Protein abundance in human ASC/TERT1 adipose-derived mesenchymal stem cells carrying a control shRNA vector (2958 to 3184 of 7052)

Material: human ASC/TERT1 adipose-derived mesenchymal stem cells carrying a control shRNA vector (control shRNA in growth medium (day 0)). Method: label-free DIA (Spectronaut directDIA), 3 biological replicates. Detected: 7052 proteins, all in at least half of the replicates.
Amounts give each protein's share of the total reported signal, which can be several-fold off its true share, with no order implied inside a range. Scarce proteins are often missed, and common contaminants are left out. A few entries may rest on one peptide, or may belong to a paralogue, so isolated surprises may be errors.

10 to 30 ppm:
AAMP; ABLIM3; ABT1; ACOX3; ACSF2; ADA; ADGRG6; ADISSP; ADPRS; AFAP1; AGL; AKAP13; AKAP8; AKAP8L; AKT1; AKT2; ALDH16A1.
ALDH4A1; ALKBH5; ANTXR2; ARHGAP12; ARHGEF18; ARID1B; ATG5; ATXN1; BCL2L1; BLOC1S3; BLOC1S5; BUB1; C13orf46; C19orf25; C1D; C1orf198; CA12.
CAMK1; CAMK2G; CAV2; CC2D1A; CD47; CDK5; CGGBP1; CHAMP1; CHMP7; CIAO2A; CLPTM1; CNIH4; COG4; COL16A1; COMMD3; CTIF; CUTA.
DDI2; DHX38; DIS3L2; DNAAF10; DNAH8; DNAJA3; DNM1; DOHH; DUSP23; EDC3; EIF2B2; EIPR1; ERGIC2; ERLIN1; EXOC5; EXOC6B; FAM136A.
FAS; FBLIM1; FHOD1; FIS1; FUT8; GEMIN5; GOLGA5; GOLPH3L; GPALPP1; GPN1; GSTT2/GSTT2B; GTF2A2; GTF3C5; GTPBP1; GTPBP4; H3-3A; H3-7.
HACD3; HDHD5; HMGB1P1; HSP90AB4P; ILKAP; IQSEC2; JPT1; LBR; LCMT1; LHPP; LIMK1; LIN7A; LPAR1; LUC7L3; LYAR; MAN2B1; MAP3K20.
MCCC2; MINDY3; MKRN2; MLF2; MOV10; MPZL1; MRPL1; MRPL4; MRPL58; MX2; NAGLU; NCBP1; NCDN; NDUFA12; NDUFA8; NDUFB3; NDUFV3.
NFKB1; NIP7; NIPSNAP1; NMES1; NOC2L; NOP14; NR2C2AP; NR3C1; NRBP2; NT5C; NUDT16; NUDT3; NUDT4B/NUDT4; NXF1; OTULIN; OXR1; OXSM.
PALS2; PARP10; PBDC1; PBK; PDGFRA; PEX5; PGM2L1; PI4KAP1; PIGS; PIH1D1; PISD; PLRG1; POGLUT2; POLR2A; PPP3CC; PPP4R3A; PREB.
PTBP2; PUM1; PUS1; Putative uncharacterized protein FLJ43343 (Q6ZUT4); RABEP1; RBM15; RBPMS; RMDN3; RNF14; RNF181; RNMT; RPL21; RPS27A; RPS6KB1; RRM2B; RSRC2; SCAF4.
SCAMP1; SEC63; SEH1L; SERPINB9; SERPINF1; SETD3; SHROOM1; SIPA1L1; SLC16A2; SLC25A12; SLC2A10; SLC35A4; SLC8A1; SLTM; SMAD5; SMARCE1; SMC6.
SNAPIN; SSU72; STAG2; STAMBP; STK38; STRN4; SURF6; TBCE; TCF12; TEX264; THG1L; THOC2; THOC6; TIMM21; TLE3; TM9SF1; TMEM11.
TMEM126A; TOMM34; TPP1; TRA2A; TRIM31; TRPV2; TSPAN4; TSR1; TTC38; TTL; UBE3C; UBXN4; URM1; USH2A; USP19; VPS37C; VPS45.
WDR13; WDR43; XRCC4; XRN1; ZC3H18; ZNF670.